PF3D7_0524500 Uncharacterized protein, Plasmodium falciparum

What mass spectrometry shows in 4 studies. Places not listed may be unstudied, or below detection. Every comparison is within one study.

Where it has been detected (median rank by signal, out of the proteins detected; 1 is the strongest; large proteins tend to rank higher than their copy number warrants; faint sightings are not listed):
* gametocytes  rank 740 of 4300 (1 study)
* cultured cells (Plasmodium falciparum with Homo sapiens)  rank 840 of 2500 (1 study)
* cultured cells  rank 2100 of 3500 (1 study)
* asexual blood stage (Plasmodium falciparum with Homo sapiens)  rank 2900 of 5900 (1 study)